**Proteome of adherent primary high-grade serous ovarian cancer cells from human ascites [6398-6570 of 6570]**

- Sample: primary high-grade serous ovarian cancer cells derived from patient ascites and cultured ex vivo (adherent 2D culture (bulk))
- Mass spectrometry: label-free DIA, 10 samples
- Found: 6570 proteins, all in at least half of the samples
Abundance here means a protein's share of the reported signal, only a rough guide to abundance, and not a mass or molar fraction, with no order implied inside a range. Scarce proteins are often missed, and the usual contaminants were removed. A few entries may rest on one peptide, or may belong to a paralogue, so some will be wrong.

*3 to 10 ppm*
CARNMT1; HDAC6; MAPK13; MAU2; MLPH; MMP24OS; NMNAT3; PCNX3; RHOQ; SCD5; TAF5; TMEM260; TRNAU1AP; ZC2HC1A.

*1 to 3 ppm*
AGMAT; ANO1; ARAP2; ARRB2; ARSJ; ASPA; ATG4C; B3GALT6; BMI1; BRAT1; BTN3A2; CBARP; CCDC186; CCDC8; CCDC88A; CENPVL1/CENPVL3/CENPVL2; CEP20; CFAP410.
COLGALT2; COX15; CTF1; CYB5R4; CYGB; DENND6A; DIRAS3; DOP1B; DYNC2I1; EAPP; ECD; ELL; ERCC8; EZH2; EZHIP; FBXW9; FEM1B; GALNT5.
GAP43; GINS3; HMGN3; HMGN4; HMGN5; INIP; KANSL1; KCTD14; KDM1B; KDM4A; KDM4B; KLHL2; KPTN; LAMC3; LPIN2; LSR; LTBP2; MAN2C1.
MANBAL; MAP3K6; MED29; MEN1; MIGA2; MT-ND4; MTLN; MTO1; N4BP1; PAPLN; PDK4; PIK3CB; PITPNM1; PLCG2; PLK1; PRKCD; PRUNE1; PXMP4.
RCHY1; RGP1; RIOX2; RNPC3; S100A3; SFXN5; SGCD; SGCE; SIPA1L3; SLC25A26; SLC2A13; SLC2A5; SLC36A1; SLC4A4; SMIM11; SNTB1; STARD4; STK17B.
TAF6L; TAFA4; TANC2; TBC1D25; TEX261; TGFB3; TMEM161A; TMEM39A; TOMM40L; TRIM16L; TTC39B; TTK; TTL; TYSND1; ULK1; WAC; WDHD1; WNT4.
WRN; WWC3; YAF2; ZNF484; ZNF512B; ZNF787.

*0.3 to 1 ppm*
ALKBH3; ASB3; BLTP2; CASP2; CSGALNACT1; FAM180A; FANCI; FER; GMCL1; JOSD2; KDELR2; LIX1L; LRMDA; MAGI3; MED31; NCAPD3; NUF2; PCNX2; PEX16; PLCD3.
PTPN18; RAPGEF3; RSBN1; SLC39A9; SMTN; TAS2R16; TEPSIN; TMEM102; TSC22D2; TTPAL; WFDC2; WWTR1; ZBED6; ZFAND3; ZFAND5; ZKSCAN1; ZNF592.

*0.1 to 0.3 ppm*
BOD1L1; FIGNL1; GPR61; PDE4D; RETREG1; RNASEH1; TUBGCP5.

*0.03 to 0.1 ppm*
ST13P5.